Title: Multifunctional tryptophan biosynthesis protein (TRP3), Saccharomyces cerevisiae

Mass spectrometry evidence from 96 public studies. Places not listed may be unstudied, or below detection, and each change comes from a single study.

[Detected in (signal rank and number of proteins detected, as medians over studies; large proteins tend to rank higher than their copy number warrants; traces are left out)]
- cultured cells  no. 580 of 3000 (87 studies, middle half 440 to 670)
- meiotic cells  no. 690 of 2600 (1 study)
- colonies  no. 1100 of 2500 (1 study)

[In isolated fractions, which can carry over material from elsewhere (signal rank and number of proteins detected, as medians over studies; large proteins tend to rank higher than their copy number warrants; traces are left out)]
- cultured cells, cytosol  no. 300 of 2600 (1 study)
- cultured cells, soluble fraction  no. 440 of 2700 (3 studies, 340 to 530)
- cultured cells, chromatin  no. 570 of 4300 (2 studies, 510 to 630)
- cultured cells, ribosomes  no. 390 of 1900 (1 study)
- cultured cells, 12,000 g pellet  no. 960 of 3600 (1 study)
- cultured cells, 24,000 g pellet  no. 1000 of 3400 (1 study)

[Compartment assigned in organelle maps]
- cytosol  yeast cells

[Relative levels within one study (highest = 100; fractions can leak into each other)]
- fractions of cultured cells: whole 100, crude membranes 28, carbonate-washed membranes 25, ER membranes, Rtn1 immunoisolation 17
- fractions of cultured cells: 100 kDa filter retentate 100, 50 kDa filter retentate 94, 30 kDa filter retentate 23
- fractions of cultured cells: cytosol 100, 3,000 g pellet 25, 1,000 g pellet 21, 12,000 g pellet 20, down to 78,000 g pellet 5

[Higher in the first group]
- chromatin fraction of alpha-factor G1-arrested Saccharomyces cerevisiae cells; Zeocin vs untreated, in wild-type cells: 1.4× (n=3)
- ymr1∆ inp53∆ mutant Saccharomyces cerevisiae cells; tryptophan-lacking vs tryptophan-containing medium, both in hydroxyurea: 1.5× (n=3)
- Saccharomyces cerevisiae cells; Hsf1 depletion with Msn2/Msn4 deletion vs wild type, at 37 °C for 60 min: 1.7× (n=3)
- Saccharomyces cerevisiae anchor-away strain cells; 42 °C for 30 min vs 25 °C, Hsf1-depleted Msn2/4-deleted cells: 1.6× (n=3)
- clarified lysate of Saccharomyces cerevisiae BY4742 cells from log-phase culture; desiccated and rehydrated soluble fraction vs total lysate: 2× (n=3)

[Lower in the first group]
- Saccharomyces cerevisiae chemostat cultures at dilution rate 0.2 per hour; nitrogen limitation (C/N 30) vs carbon limitation: 1.6× (n=2)
- Saccharomyces cerevisiae chemostat cultures at dilution rate 0.2 per hour; nitrogen limitation (C/N 50) vs carbon limitation: 1.7× (n=2)

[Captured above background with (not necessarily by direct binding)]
- anti-GFP pull-downs from phosphate-starved Saccharomyces cerevisiae cells; GFP-Atg11 pull-down vs GFP alone: quantified only in Atg11 with Pho81 (n=4)

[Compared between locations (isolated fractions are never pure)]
- high-speed sedimentation fractions of cross-linked lysate of Saccharomyces cerevisiae cells expressing Myc-tagged Tpk3; pellet vs supernatant fraction, unstressed: 3× lower (n=3)
- Saccharomyces cerevisiae cells expressing Elo3 bait grown in SCD complete medium; Elo3-isolated ER membranes vs whole cell lysate: 3.5× lower (n=3)
- Saccharomyces cerevisiae cells expressing Rtn1 bait grown in SCD complete medium; Rtn1-isolated ER membranes vs whole cell lysate: 3.1× lower (n=3)

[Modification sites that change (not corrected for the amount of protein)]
- S2 phosphorylation (P00937): Saccharomyces cerevisiae wild-type cells grown in synthetic dextrose complete medium; nitrogen starvation vs exponential growth, wild type: 1.7× higher (n=6)